== Nipsnap1 (Protein NipSnap homolog 1), Mesocricetus auratus [A0A1U7QBT1] ==

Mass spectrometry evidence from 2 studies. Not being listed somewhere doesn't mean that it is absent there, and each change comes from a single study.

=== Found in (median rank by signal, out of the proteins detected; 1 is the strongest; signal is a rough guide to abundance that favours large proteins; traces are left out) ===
inferior colliculus | rank 530 of 5000 (1 study)
BHK-21 cells | rank 3200 of 7000 (1 study)

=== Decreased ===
hamster BHK-21 fibroblast cells | 4 °C cold exposure vs 37 °C | 1.6× (n=4)